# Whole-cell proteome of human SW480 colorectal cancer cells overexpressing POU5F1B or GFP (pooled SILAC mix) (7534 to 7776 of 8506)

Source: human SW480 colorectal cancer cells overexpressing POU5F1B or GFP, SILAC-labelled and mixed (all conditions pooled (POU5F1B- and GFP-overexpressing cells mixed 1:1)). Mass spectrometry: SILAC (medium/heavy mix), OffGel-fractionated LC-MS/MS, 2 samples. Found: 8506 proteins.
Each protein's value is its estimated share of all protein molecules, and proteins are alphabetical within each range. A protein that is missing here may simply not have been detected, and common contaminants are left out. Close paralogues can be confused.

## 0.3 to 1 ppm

| gene name | accession |
| --- | --- |
| AADAT | Q8N5Z0 |
| ABCC5 | O15440 |
| ABHD4 | Q8TB40 |
| ABTB2 | Q8N961 |
| ACE | P12821 |
| ACTN2 | P35609 |
| AFMID | Q63HM1 |
| ANKRD20A8P | Q5CZ79 |
| APOL3 | O95236 |
| AREL1 | O15033 |
| ARG1 | P05089 |
| ARHGAP19 | Q14CB8 |
| ARHGEF3 | Q9NR81 |
| ARID5B | Q14865 |
| ASTE1 | Q2TB18 |
| ATP7B | P35670 |
| ATXN7 | O15265 |
| AXIN1 | O15169 |
| AZGP1 | P25311 |
| BICC1 | Q9H694 |
| BMP4 | P12644 |
| BMPR2 | Q13873 |
| BRIP1 | Q9BX63 |
| BTBD1 | Q9H0C5 |
| BTBD10 | Q9BSF8 |
| C1orf43 | Q9BWL3 |
| C2orf42 | Q9NWW7 |
| CABLES1 | Q8TDN4 |
| CACHD1 | Q5VU97 |
| CALB2 | P22676 |
| CCDC92 | Q53HC0 |
| CDH3 | P22223 |
| CEP128 | Q6ZU80 |
| CEP95 | Q96GE4 |
| CISD3 | P0C7P0 |
| CLCN2 | P51788 |
| CLCN6 | P51797 |
| CNST | Q6PJW8 |
| CNTROB | Q8N137 |
| CPNE7 | Q9UBL6 |
| CTC1 | Q2NKJ3 |
| DCLRE1B | Q9H816 |
| DDX59 | Q5T1V6 |
| DENND1A | Q8TEH3 |
| DENND4A | Q7Z401 |
| DMXL2 | Q8TDJ6 |
| DNM3 | Q9UQ16 |
| DTWD1 | Q8N5C7 |
| EDARADD | Q8WWZ3 |
| EID2 | Q8N6I1 |
| EIF2AK3 | Q9NZJ5 |
| ELF3 | P78545 |
| ENKD1 | Q9H0I2 |
| EOLA2/EOLA1 | Q96DE9 |
| EPC1 | Q9H2F5 |
| EPG5 | Q9HCE0 |
| EPHA4 | P54764 |
| ERCC8 | Q13216 |
| ERN1 | O75460 |
| ETS1 | P14921 |
| FAAP20 | Q6NZ36 |
| FAM193A | P78312 |
| FBRS | Q9HAH7 |
| FBXO46 | Q6PJ61 |
| FBXO6 | Q9NRD1 |
| FKRP | Q9H9S5 |
| FMOD | Q06828 |
| FZD1 | Q9UP38 |
| FZD2/FZD7 | Q14332 |
| G3N0V0 | G3N0V0 |
| GABPB2 | Q8TAK5 |
| GALNT18 | Q6P9A2 |
| GBP3 | Q9H0R5 |
| GGT5 | P36269 |
| GNAO1 | P09471 |
| GPRASP2 | Q96D09 |
| GRHL1 | Q9NZI5 |
| HECA | Q9UBI9 |
| HMG20B | Q9P0W2 |
| HPSE | Q9Y251 |
| ICOSLG | O75144 |
| IDUA | P35475 |
| IFFO2/IFFO1 | Q5TF58 |
| IGFBP3 | P17936 |
| IL17RD | Q8NFM7 |
| IPMK | Q8NFU5 |
| IRAG1 | Q9Y6F6 |
| IRF6 | O14896 |
| JPH1 | Q9HDC5 |
| JRKL | Q9Y4A0 |
| JUN | P05412 |
| KCNAB2 | Q13303 |
| KCTD12 | Q96CX2 |
| KDM2B | Q8NHM5 |
| KIAA0586 | Q9BVV6 |
| KLHL25 | Q9H0H3 |
| KLHL29 | Q96CT2 |
| KLHL8 | Q9P2G9 |
| LAMP3 | Q9UQV4 |
| LARGE2 | Q8N3Y3 |
| LATS1 | O95835 |
| LCK | P06239 |
| LGALS7 | P47929 |
| LHPP | Q9H008 |
| LNX2 | Q8N448 |
| LTBP3 | Q9NS15 |
| MAGI3 | Q5TCQ9 |
| MAP3K3 | Q99759 |
| MAP4K2 | Q12851 |
| MAST2 | Q6P0Q8 |
| MCF2L | O15068 |
| MCM9 | Q9NXL9 |
| MCOLN1 | Q9GZU1 |
| MCOLN3 | Q8TDD5 |
| MEGF8 | Q7Z7M0 |
| MFGE8 | Q08431 |
| MSX2 | P35548 |
| MTSS1 | O43312 |
| N4BP2 | Q86UW6 |
| NBEAL1 | Q6ZS30 |
| NCOA1 | Q15788 |
| NCOA3 | Q9Y6Q9 |
| NEIL3 | Q8TAT5 |
| NFKBIL1 | Q9UBC1 |
| NIN | Q8N4C6 |
| NOL4L | Q96MY1 |
| NUDT22 | Q9BRQ3 |
| O00370 | O00370 |
| OGDHL | Q9ULD0 |
| OMA1 | Q96E52 |
| OSBPL7 | Q9BZF2 |
| OTUB2 | Q96DC9 |
| PAQR4 | Q8N4S7 |
| PAX6 | P26367 |
| PCNX3 | Q9H6A9 |
| PDE2A | O00408 |
| PDX1 | P52945 |
| PGAP6 | Q9HCN3 |
| PHF21A | Q96BD5 |
| PKN3 | Q6P5Z2 |
| PLEKHG2 | Q9H7P9 |
| PLEKHM1 | Q9Y4G2 |
| PODXL2 | Q9NZ53 |
| POLQ | O75417 |
| PPFIA3 | O75145 |
| PPP2R5B | Q15173 |
| PRDM15 | P57071 |
| PRDM2 | Q13029 |
| PTPRK | Q15262 |
| R3HDM2 | Q9Y2K5 |
| RAB11FIP2 | Q7L804 |
| RALGAPA1 | Q6GYQ0 |
| RAP1GAP2 | Q684P5 |
| RBBP8 | Q99708 |
| RILP | Q96NA2 |
| RIN2 | Q8WYP3 |
| RIPK3 | Q9Y572 |
| RNF115 | Q9Y4L5 |
| RNF146 | Q9NTX7 |
| SCHIP1/IQCJ-SCHIP1 | P0DPB3 |
| SECISBP2L | Q93073 |
| SELENON | Q9NZV5 |
| SEPTIN5 | Q99719 |
| SERPINB2 | P05120 |
| SH3RF2 | Q8TEC5 |
| SKAP2 | O75563 |
| SLC15A4 | Q8N697 |
| SLC25A38 | Q96DW6 |
| SLC39A8 | Q9C0K1 |
| SLC43A2 | Q8N370 |
| SLC43A3 | Q8NBI5 |
| SLC8A3 | P57103 |
| SLF2 | Q8IX21 |
| SMPDL3A | Q92484 |
| SMURF1 | Q9HCE7 |
| SNRK | Q9NRH2 |
| SPARC | P09486 |
| SPATA2 | Q9UM82 |
| SPICE1 | Q8N0Z3 |
| SPTB | P11277 |
| SSH2 | Q76I76 |
| ST6GALNAC4 | Q9H4F1 |
| STN1 | Q9H668 |
| SUOX | P51687 |
| SYDE1 | Q6ZW31 |
| SZT2 | Q5T011 |
| TATDN3 | Q17R31 |
| TCTN2 | Q96GX1 |
| TCTN3 | Q6NUS6 |
| TEC | P42680 |
| TECPR2 | O15040 |
| TEP1 | Q99973 |
| TERF1 | P54274 |
| TFAP2C | Q92754 |
| TLDC2 | A0PJX2 |
| TMCO3 | Q6UWJ1 |
| TMEM231 | Q9H6L2 |
| TNFRSF12A | Q9NP84 |
| TNKS | O95271 |
| TNRC6C | Q9HCJ0 |
| TNS1 | Q9HBL0 |
| TRAIP | Q9BWF2 |
| TRAPPC14 | Q8WVR3 |
| TRERF1 | Q96PN7 |
| TRIM37 | O94972 |
| TRMT44 | Q8IYL2 |
| TSPYL2 | Q9H2G4 |
| TTC38 | Q5R3I4 |
| TTC39A | Q5SRH9 |
| TXNDC16 | Q9P2K2 |
| UBOX5 | O94941 |
| USP20 | Q9Y2K6 |
| USP37 | Q86T82 |
| VPS13D | Q5THJ4 |
| WDR7 | Q9Y4E6 |
| WWP1 | Q9H0M0 |
| ZBTB17 | Q13105 |
| ZBTB4 | Q9P1Z0 |
| ZBTB8A | Q96BR9 |
| ZDHHC23 | Q8IYP9 |
| ZFP37 | Q9Y6Q3 |
| ZFYVE9 | O95405 |
| ZHX1 | Q9UKY1 |
| ZMYND11 | Q15326 |
| ZNF319 | Q9P2F9 |
| ZNF358 | Q9NW07 |
| ZNF45 | Q02386 |
| ZNF512B | Q96KM6 |
| ZNF620 | Q6ZNG0 |
| ZNF649 | Q9BS31 |
| ZNF668 | Q96K58 |
| ZNF697 | Q5TEC3 |
| ZNF709 | Q8N972 |
| ZNF724 | A8MTY0 |
| ZNF761 | Q86XN6 |
| ZNF780A | O75290 |
| ZNF8 | P17098 |
| ZNF816 | Q0VGE8 |
| ZNF865 | P0CJ78 |
| ZRANB3 | Q5FWF4 |
| ZSCAN12 | O43309 |
| ZSCAN26 | Q16670 |
| ZSWIM8 | A7E2V4 |